== Gallus gallus PGM1 (Uncharacterized protein) [F1NN63] ==

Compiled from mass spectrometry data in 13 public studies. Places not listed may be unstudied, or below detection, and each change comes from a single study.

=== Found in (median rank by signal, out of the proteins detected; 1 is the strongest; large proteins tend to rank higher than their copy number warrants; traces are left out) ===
• breast muscle	#45 of 840 (2 studies, 23 to 67)
• midbrain	#430 of 5800 (1 study)
• liver	#430 of 3300 (2 studies, 180 to 680)
• blood plasma	#260 of 660 (1 study)
• DT40 cells	#820 of 6100 (1 study)
• brain	#880 of 6300 (1 study)
• bursa of Fabricius (Gallus gallus with Reticuloendotheliosis virus)	#950 of 5600 (1 study)
• chondrogenic micromass culture	#2700 of 5900 (1 study)

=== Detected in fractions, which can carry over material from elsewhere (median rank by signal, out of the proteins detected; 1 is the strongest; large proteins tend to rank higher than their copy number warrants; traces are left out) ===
• pectoralis major muscle, sarcoplasmic reticulum	#14 of 1700 (1 study)
• DT40 cells, chromatin	#62 of 5700 (1 study)

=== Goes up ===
• day 15 vs day 1 of chondrogenic culture [chondrogenic micromass cultures from chicken embryonic limb bud chondroprogenitor cells]: 8.7-fold (n=3)
• day 6 vs day 1 of chondrogenic culture [chondrogenic micromass cultures from chicken embryonic limb bud chondroprogenitor cells]: 7.3-fold (n=3)

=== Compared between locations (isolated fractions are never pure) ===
• migrasomes (collagen) vs cell body [Gallus gallus embryo cells]: 1.8-fold lower (n=3)